## PHB1 – Prohibitin, Equus caballus [F6SXD7]

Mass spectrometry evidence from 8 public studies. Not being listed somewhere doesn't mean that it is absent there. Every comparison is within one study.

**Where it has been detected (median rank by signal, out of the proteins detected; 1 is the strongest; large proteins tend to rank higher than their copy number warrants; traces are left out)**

* common digital extensor tendon	no. 420 of 3800 (1 study)
* yolk sac fluid	no. 190 of 660 (1 study)
* superficial digital flexor tendon	no. 510 of 4600 (1 study)
* deep digital flexor tendon	no. 480 of 3900 (1 study)
* dental pulp	no. 250 of 880 (1 study)
* articular cartilage	no. 650 of 3000 (1 study)
* left atrium	no. 710 of 2800 (2 studies, 340 to 1100)
* myofibroblasts	no. 890 of 3200 (1 study)
* endometrium	no. 810 of 2000 (1 study)
* left ventricle	no. 980 of 2700 (1 study)
* right atrium	no. 1200 of 3000 (1 study)